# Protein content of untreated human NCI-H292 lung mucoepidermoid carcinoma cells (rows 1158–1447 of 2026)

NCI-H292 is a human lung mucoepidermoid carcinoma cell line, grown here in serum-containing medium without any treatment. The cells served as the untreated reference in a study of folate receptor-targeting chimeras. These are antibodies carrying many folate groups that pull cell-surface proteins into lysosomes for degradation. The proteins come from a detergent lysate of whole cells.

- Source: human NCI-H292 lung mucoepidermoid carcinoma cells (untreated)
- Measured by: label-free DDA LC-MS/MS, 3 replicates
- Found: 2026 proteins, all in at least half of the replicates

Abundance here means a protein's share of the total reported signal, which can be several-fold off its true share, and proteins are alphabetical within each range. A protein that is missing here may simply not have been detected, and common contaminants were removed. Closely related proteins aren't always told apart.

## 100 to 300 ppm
ANKFY1 (Rabankyrin-5) [Q9P2R3]; CRYZ (Quinone oxidoreductase) [Q08257]; EIF2S2 (Eukaryotic translation initiation factor 2 subunit 2) [P20042]; EIF3M (Eukaryotic translation initiation factor 3 subunit M) [Q7L2H7]; FKBP1A (Peptidyl-prolyl cis-trans isomerase FKBP1A) [P62942]; GALE (UDP-glucose 4-epimerase) [Q14376]; HIBCH (3-hydroxyisobutyryl-CoA hydrolase, mitochondrial) [Q6NVY1]; PYGB (Glycogen phosphorylase, brain form) [P11216]; SLC16A1 (Monocarboxylate transporter 1) [P53985].

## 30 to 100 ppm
ABCD3 (ATP-binding cassette sub-family D member 3) [P28288]; ABI1 (Abl interactor 1) [Q8IZP0]; ACAD9 (Complex I assembly factor ACAD9, mitochondrial) [Q9H845]; ACBD3 (Golgi resident protein GCP60) [Q9H3P7]; ADAM10 (Disintegrin and metalloproteinase domain-containing protein 10) [O14672]; ADAR (Double-stranded RNA-specific adenosine deaminase) [P55265]; ADD1 (Alpha-adducin) [P35611]; ADGRE5 (Adhesion G protein-coupled receptor E5) [P48960]; ADIRF (Adipogenesis regulatory factor) [Q15847]; ADK (Adenosine kinase) [P55263]; ADPGK (ADP-dependent glucokinase) [Q9BRR6]; AGL (Glycogen debranching enzyme) [P35573]; AGR2 (Anterior gradient protein 2 homolog) [O95994]; AKR7A2 (Aflatoxin B1 aldehyde reductase member 2) [O43488]; ALDH3B1 (Aldehyde dehydrogenase family 3 member B1) [P43353]; ALDH4A1 (Delta-1-pyrroline-5-carboxylate dehydrogenase, mitochondrial) [P30038]; ALOX5 (Polyunsaturated fatty acid 5-lipoxygenase) [P09917].
ANK3 (Ankyrin-3) [Q12955]; ANXA8 (Annexin A8) [P13928]; AP1G1 (AP-1 complex subunit gamma-1) [O43747]; AP1S1 (AP-1 complex subunit sigma-1A) [P61966]; AP2A2 (AP-2 complex subunit alpha-2) [O94973]; AP2M1 (AP-2 complex subunit mu) [Q96CW1]; AP3B1 (AP-3 complex subunit beta-1) [O00203]; APMAP (Adipocyte plasma membrane-associated protein) [Q9HDC9]; ARF5 (ADP-ribosylation factor 5) [P84085]; ARFIP2 (Arfaptin-2) [P53365]; ARHGDIB (Rho GDP-dissociation inhibitor 2) [P52566]; ARL1 (ADP-ribosylation factor-like protein 1) [P40616]; ARL3 (ADP-ribosylation factor-like protein 3) [P36405]; ARL8B (ADP-ribosylation factor-like protein 8B) [Q9NVJ2]; ARPC5 (Actin-related protein 2/3 complex subunit 5) [O15511]; BAG1 (BAG family molecular chaperone regulator 1) [Q99933]; BASP1 (Brain acid soluble protein 1) [P80723].
BCAP31 (B-cell receptor-associated protein 31) [P51572]; BCCIP (BRCA2 and CDKN1A-interacting protein) [Q9P287]; BCKDHB (2-oxoisovalerate dehydrogenase subunit beta, mitochondrial) [P21953]; BLMH (Bleomycin hydrolase) [Q13867]; BPNT1 (3'(2'),5'-bisphosphate nucleotidase 1) [O95861]; BYSL (Bystin) [Q13895]; CAB39 (Calcium-binding protein 39) [Q9Y376]; CAPRIN1 (Caprin-1) [Q14444]; CAPZA2 (F-actin-capping protein subunit alpha-2) [P47755]; CAST (Calpastatin) [P20810]; CD151 (CD151 antigen) [P48509]; CD9 (CD9 antigen) [P21926]; CDC37 (Hsp90 co-chaperone Cdc37) [Q16543]; CDK1 (Cyclin-dependent kinase 1) [P06493]; CDK5RAP3 (CDK5 regulatory subunit-associated protein 3) [Q96JB5]; CDK6 (Cyclin-dependent kinase 6) [Q00534]; CERS2 (Ceramide synthase 2) [Q96G23].
CHD4 (Chromodomain-helicase-DNA-binding protein 4) [Q14839]; CHORDC1 (Cysteine and histidine-rich domain-containing protein 1) [Q9UHD1]; CISD2 (CDGSH iron-sulfur domain-containing protein 2) [Q8N5K1]; CKAP4 (Cytoskeleton-associated protein 4) [Q07065]; CLPTM1 (Putative lipid scramblase CLPTM1) [O96005]; CNP (2',3'-cyclic-nucleotide 3'-phosphodiesterase) [P09543]; COPG2 (Coatomer subunit gamma-2) [Q9UBF2]; COPS2 (COP9 signalosome complex subunit 2) [P61201]; COPS6 (COP9 signalosome complex subunit 6) [Q7L5N1]; CSNK2A1/CSNK2A3 (Casein kinase II subunit alpha) [P68400]; CSTF1 (Cleavage stimulation factor subunit 1) [Q05048]; CTPS2 (CTP synthase 2) [Q9NRF8]; CYFIP1 (Cytoplasmic FMR1-interacting protein 1) [Q7L576]; DAZAP1 (DAZ-associated protein 1) [Q96EP5]; DCTN1 (Dynactin subunit 1) [Q14203]; DDX19A (ATP-dependent RNA helicase DDX19A) [Q9NUU7]; DERA (Deoxyribose-phosphate aldolase) [Q9Y315].
DNAJA3 (DnaJ homolog subfamily A member 3, mitochondrial) [Q96EY1]; DNM2 (Dynamin-2) [P50570]; DPM1 (Dolichol-phosphate mannosyltransferase subunit 1) [O60762]; ECHDC1 (Ethylmalonyl-CoA decarboxylase) [Q9NTX5]; ECHDC3 (Enoyl-CoA hydratase domain-containing protein 3, mitochondrial) [Q96DC8]; EIF2B5 (Translation initiation factor eIF2B subunit epsilon) [Q13144]; EIF3H (Eukaryotic translation initiation factor 3 subunit H) [O15372]; EIF4A2 (Eukaryotic initiation factor 4A-II) [Q14240]; EIF4H (Eukaryotic translation initiation factor 4H) [Q15056]; EMC1 (ER membrane protein complex subunit 1) [Q8N766]; EPCAM (Epithelial cell adhesion molecule) [P16422]; ERAP2 (Endoplasmic reticulum aminopeptidase 2) [Q6P179]; ERH (Enhancer of rudimentary homolog) [P84090]; EXOC2 (Exocyst complex component 2) [Q96KP1]; EXOC4 (Exocyst complex component 4) [Q96A65]; FAM120A (Constitutive coactivator of PPAR-gamma-like protein 1) [Q9NZB2]; FAM3C (Protein FAM3C) [Q92520].
FBP1 (Fructose-1,6-bisphosphatase 1) [P09467]; FUCA1 (Tissue alpha-L-fucosidase) [P04066]; GALNT2 (Polypeptide N-acetylgalactosaminyltransferase 2) [Q10471]; GCSH (Glycine cleavage system H protein, mitochondrial) [P23434]; GEMIN5 (Gem-associated protein 5) [Q8TEQ6]; GET4 (Golgi to ER traffic protein 4 homolog) [Q7L5D6]; GLA (Alpha-galactosidase A) [P06280]; GLG1 (Golgi apparatus protein 1) [Q92896]; GLS (Glutaminase kidney isoform, mitochondrial) [O94925]; GNB1 (Guanine nucleotide-binding protein G(I)/G(S)/G(T) subunit beta-1) [P62873]; GNL1 (Guanine nucleotide-binding protein-like 1) [P36915]; GNL3 (Guanine nucleotide-binding protein-like 3) [Q9BVP2]; GPD1L (Glycerol-3-phosphate dehydrogenase 1-like protein) [Q8N335]; GPS1 (COP9 signalosome complex subunit 1) [Q13098]; GRPEL1 (GrpE protein homolog 1, mitochondrial) [Q9HAV7]; GSS (Glutathione synthetase) [P48637]; H2AZ1/H2AZ2 (Histone H2A.Z) [P0C0S5].
HARS1 (Histidine--tRNA ligase, cytoplasmic) [P12081]; HCCS (Holocytochrome c-type synthase) [P53701]; HDAC2 (Histone deacetylase 2) [Q92769]; HDHD3 (Haloacid dehalogenase-like hydrolase domain-containing protein 3) [Q9BSH5]; HDHD5 (Haloacid dehalogenase-like hydrolase domain-containing 5) [Q9BXW7]; HEXB (Beta-hexosaminidase subunit beta) [P07686]; HGS (Hepatocyte growth factor-regulated tyrosine kinase substrate) [O14964]; HM13 (Signal peptide peptidase) [Q8TCT9]; HMGB2 (High mobility group protein B2) [P26583]; HMGCL (Hydroxymethylglutaryl-CoA lyase, mitochondrial) [P35914]; HNRNPA0 (Heterogeneous nuclear ribonucleoprotein A0) [Q13151]; HSPA1A/HSPA1B (Heat shock 70 kDa protein 1A) [P0DMV8]; IDH3B (Isocitrate dehydrogenase [NAD] subunit beta, mitochondrial) [O43837]; IDI1 (Isopentenyl-diphosphate Delta-isomerase 1) [Q13907]; ITGAV (Integrin alpha-V) [P06756]; KGD4 (Alpha-ketoglutarate dehydrogenase component 4) [P82909]; KPNA4 (Importin subunit alpha-3) [O00629].
LAD1 (Ladinin-1) [O00515]; LAMB1 (Laminin subunit beta-1) [P07942]; LAMTOR3 (Ragulator complex protein LAMTOR3) [Q9UHA4]; LARP1 (La-related protein 1) [Q6PKG0]; LCN2 (Neutrophil gelatinase-associated lipocalin) [P80188]; LPCAT1 (Lysophosphatidylcholine acyltransferase 1) [Q8NF37]; M6PR (Cation-dependent mannose-6-phosphate receptor) [P20645]; MCTS1 (Malignant T-cell-amplified sequence 1) [Q9ULC4]; ME1 (NADP-dependent malic enzyme) [P48163]; MESD (LRP chaperone MESD) [Q14696]; MIPEP (Mitochondrial intermediate peptidase) [Q99797]; MIX23 (Protein MIX23) [Q4VC31]; MMS19 (MMS19 nucleotide excision repair protein homolog) [Q96T76]; MOGS (Mannosyl-oligosaccharide glucosidase) [Q13724]; MPST (3-mercaptopyruvate sulfurtransferase) [P25325]; MRPL11 (Large ribosomal subunit protein uL11m) [Q9Y3B7]; MRPL50 (Large ribosomal subunit protein mL50) [Q8N5N7].
MRPL9 (Large ribosomal subunit protein bL9m) [Q9BYD2]; MRPS24 (Small ribosomal subunit protein uS3m) [Q96EL2]; MRPS27 (Small ribosomal subunit protein mS27) [Q92552]; MRPS30 (Large ribosomal subunit protein mL65) [Q9NP92]; MRPS35 (Small ribosomal subunit protein mS35) [P82673]; MRRF (Ribosome-recycling factor, mitochondrial) [Q96E11]; MSH2 (DNA mismatch repair protein Msh2) [P43246]; MSI2 (RNA-binding protein Musashi homolog 2) [Q96DH6]; MTDH (Protein LYRIC) [Q86UE4]; MYCBP (c-Myc-binding protein) [Q99417]; MYO1C (Unconventional myosin-Ic) [O00159]; NAA15 (N-alpha-acetyltransferase 15, NatA auxiliary subunit) [Q9BXJ9]; NAE1 (NEDD8-activating enzyme E1 regulatory subunit) [Q13564]; NAXE (NAD(P)H-hydrate epimerase) [Q8NCW5]; NCBP1 (Nuclear cap-binding protein subunit 1) [Q09161]; NCLN (BOS complex subunit NCLN) [Q969V3]; NCSTN (Nicastrin) [Q92542].
NDUFA10 (NADH dehydrogenase [ubiquinone] 1 alpha subcomplex subunit 10, mitochondrial) [O95299]; NDUFS8 (NADH dehydrogenase [ubiquinone] iron-sulfur protein 8, mitochondrial) [O00217]; NDUFV1 (NADH dehydrogenase [ubiquinone] flavoprotein 1, mitochondrial) [P49821]; NFU1 (NFU1 iron-sulfur cluster scaffold homolog, mitochondrial) [Q9UMS0]; NHERF1 (Na(+)/H(+) exchange regulatory cofactor NHE-RF1) [O14745]; NIBAN1 (Protein Niban 1) [Q9BZQ8]; NME3 (Nucleoside diphosphate kinase 3) [Q13232]; NOC4L (Nucleolar complex protein 4 homolog) [Q9BVI4]; NOP56 (Nucleolar protein 56) [O00567]; NPLOC4 (Nuclear protein localization protein 4 homolog) [Q8TAT6]; NSF (Vesicle-fusing ATPase) [P46459]; NT5DC1 (5'-nucleotidase domain-containing protein 1) [Q5TFE4]; NUCB2 (Nucleobindin-2) [P80303]; NUDT19 (Acyl-coenzyme A diphosphatase NUDT19) [A8MXV4]; NUP160 (Nuclear pore complex protein Nup160) [Q12769]; NUP98 (Nuclear pore complex protein Nup98-Nup96) [P52948]; NXN (Nucleoredoxin) [Q6DKJ4].
OAS3 (2'-5'-oligoadenylate synthase 3) [Q9Y6K5]; OCIAD2 (OCIA domain-containing protein 2) [Q56VL3]; OGFR (Opioid growth factor receptor) [Q9NZT2]; OSBP (Oxysterol-binding protein 1) [P22059]; PARVA (Alpha-parvin) [Q9NVD7]; PCBD1 (Pterin-4-alpha-carbinolamine dehydratase) [P61457]; PCYT1A (Choline-phosphate cytidylyltransferase A) [P49585]; PDCD4 (Programmed cell death protein 4) [Q53EL6]; PDP1 ([Pyruvate dehydrogenase [acetyl-transferring]]-phosphatase 1, mitochondrial) [Q9P0J1]; PEX11B (Peroxisomal membrane protein 11B) [O96011]; PIR (Pirin) [O00625]; PNPLA4 (Patatin-like phospholipase domain-containing protein 4) [P41247]; PNPO (Pyridoxine-5'-phosphate oxidase) [Q9NVS9]; POFUT1 (GDP-fucose protein O-fucosyltransferase 1) [Q9H488]; POLR2A (DNA-directed RNA polymerase II subunit RPB1) [P24928]; POLR2B (DNA-directed RNA polymerase II subunit RPB2) [P30876]; PPP1R7 (Protein phosphatase 1 regulatory subunit 7) [Q15435].
PPP4R1 (Serine/threonine-protein phosphatase 4 regulatory subunit 1) [Q8TF05]; PRKAA1 (5'-AMP-activated protein kinase catalytic subunit alpha-1) [Q13131]; PRKAR1A (cAMP-dependent protein kinase type I-alpha regulatory subunit) [P10644]; PRPF31 (U4/U6 small nuclear ribonucleoprotein Prp31) [Q8WWY3]; PSMB5 (Proteasome subunit beta type-5) [P28074]; PSMD5 (26S proteasome non-ATPase regulatory subunit 5) [Q16401]; PSMG1 (Proteasome assembly chaperone 1) [O95456]; PSPC1 (Paraspeckle component 1) [Q8WXF1]; PTPMT1 (Phosphatidylglycerophosphatase and protein-tyrosine phosphatase 1) [Q8WUK0]; PTPN11 (Tyrosine-protein phosphatase non-receptor type 11) [Q06124]; PTPRF (Receptor-type tyrosine-protein phosphatase F) [P10586]; PUS1 (Pseudouridylate synthase 1 homolog) [Q9Y606]; PYCARD (Apoptosis-associated speck-like protein containing a CARD) [Q9ULZ3]; QDPR (Dihydropteridine reductase) [P09417]; RAB18 (Ras-related protein Rab-18) [Q9NP72]; RAB1C/RAB1B (Putative Ras-related protein Rab-1C) [Q92928]; RAB5C (Ras-related protein Rab-5C) [P51148].
RANBP3 (Ran-binding protein 3) [Q9H6Z4]; RAP1B (Ras-related protein Rap-1b) [P61224]; RCC1 (Regulator of chromosome condensation) [P18754]; RCN1 (Reticulocalbin-1) [Q15293]; RCN2 (Reticulocalbin-2) [Q14257]; RECQL (ATP-dependent DNA helicase Q1) [P46063]; RFC2 (Replication factor C subunit 2) [P35250]; RHOA (Transforming protein RhoA) [P61586]; RHOF (Rho-related GTP-binding protein RhoF) [Q9HBH0]; RPL21 (Large ribosomal subunit protein eL21) [P46778]; RRAS2 (Ras-related protein R-Ras2) [P62070]; SAMD9 (Sterile alpha motif domain-containing protein 9) [Q5K651]; SARNP (SAP domain-containing ribonucleoprotein) [P82979]; SARS1 (Serine--tRNA ligase, cytoplasmic) [P49591]; SCAMP3 (Secretory carrier-associated membrane protein 3) [O14828]; SCRIB (Protein scribble homolog) [Q14160]; SCRN1 (Secernin-1) [Q12765].
SEC13 (Protein SEC13 homolog) [P55735]; SEPHS1 (Selenide, water dikinase 1) [P49903]; SEPTIN6 (Septin-6) [Q14141]; SF1 (Splicing factor 1) [Q15637]; SGTA (Small glutamine-rich tetratricopeptide repeat-containing protein alpha) [O43765]; SH3GLB1 (Endophilin-B1) [Q9Y371]; SIAE (Sialate O-acetylesterase) [Q9HAT2]; SIRT3 (NAD-dependent protein deacetylase sirtuin-3, mitochondrial) [Q9NTG7]; SKP1 (S-phase kinase-associated protein 1) [P63208]; SLC25A11 (Mitochondrial 2-oxoglutarate/malate carrier protein) [Q02978]; SLC25A4 (ADP/ATP translocase 1) [P12235]; SLC4A1AP (Kanadaptin) [Q9BWU0]; SMC1A (Structural maintenance of chromosomes protein 1A) [Q14683]; SMC2 (Structural maintenance of chromosomes protein 2) [O95347]; SMU1 (WD40 repeat-containing protein SMU1) [Q2TAY7]; SNX2 (Sorting nexin-2) [O60749]; SPRYD4 (SPRY domain-containing protein 4) [Q8WW59].
SQSTM1 (Sequestosome-1) [Q13501]; SRP68 (Signal recognition particle subunit SRP68) [Q9UHB9]; SRP72 (Signal recognition particle subunit SRP72) [O76094]; SRP9 (Signal recognition particle 9 kDa protein) [P49458]; SSBP1 (Single-stranded DNA-binding protein, mitochondrial) [Q04837]; STIM1 (Stromal interaction molecule 1) [Q13586]; STK39 (STE20/SPS1-related proline-alanine-rich protein kinase) [Q9UEW8]; STT3B (Dolichyl-diphosphooligosaccharide--protein glycosyltransferase subunit STT3B) [Q8TCJ2]; STUB1 (E3 ubiquitin-protein ligase CHIP) [Q9UNE7]; TAPBP (Tapasin) [O15533]; TBC1D2 (TBC1 domain family member 2A) [Q9BYX2]; TCOF1 (Treacle protein) [Q13428]; TIAL1 (Nucleolysin TIAR) [Q01085]; TIMM8A (Mitochondrial import inner membrane translocase subunit Tim8 A) [O60220]; TNPO3 (Transportin-3) [Q9Y5L0]; TOMM22 (Mitochondrial import receptor subunit TOM22 homolog) [Q9NS69]; TOR1AIP2 (Torsin-1A-interacting protein 2) [Q8NFQ8].
TPBG (Trophoblast glycoprotein) [Q13641]; TPD52 (Tumor protein D52) [P55327]; TRIP12 (E3 ubiquitin-protein ligase TRIP12) [Q14669]; TRIP13 (Pachytene checkpoint protein 2 homolog) [Q15645]; TRIP6 (Thyroid receptor-interacting protein 6) [Q15654]; TRMT1 (tRNA (guanine(26)-N(2))-dimethyltransferase) [Q9NXH9]; TSR1 (Pre-rRNA-processing protein TSR1 homolog) [Q2NL82]; TST (Thiosulfate sulfurtransferase) [Q16762]; TWF1 (Twinfilin-1) [Q12792]; UBE2K (Ubiquitin-conjugating enzyme E2 K) [P61086]; UBLCP1 (Ubiquitin-like domain-containing CTD phosphatase 1) [Q8WVY7]; UBQLN1 (Ubiquilin-1) [Q9UMX0]; UBXN1 (UBX domain-containing protein 1) [Q04323]; UCHL3 (Ubiquitin carboxyl-terminal hydrolase isozyme L3) [P15374]; UCHL5 (Ubiquitin carboxyl-terminal hydrolase isozyme L5) [Q9Y5K5]; UFD1 (Ubiquitin recognition factor in ER-associated degradation protein 1) [Q92890]; UFL1 (E3 UFM1-protein ligase 1) [O94874].
UNC93B1 (Protein unc-93 homolog B1) [Q9H1C4]; UQCRFS1 (Cytochrome b-c1 complex subunit Rieske, mitochondrial) [P47985]; VASP (Vasodilator-stimulated phosphoprotein) [P50552]; VAV2 (Guanine nucleotide exchange factor VAV2) [P52735]; VBP1 (Prefoldin subunit 3) [P61758]; VPS45 (Vacuolar protein sorting-associated protein 45) [Q9NRW7]; YARS1 (Tyrosine--tRNA ligase, cytoplasmic) [P54577]; YWHAG (14-3-3 protein gamma) [P61981]; ZFP91 (E3 ubiquitin-protein ligase ZFP91) [Q96JP5].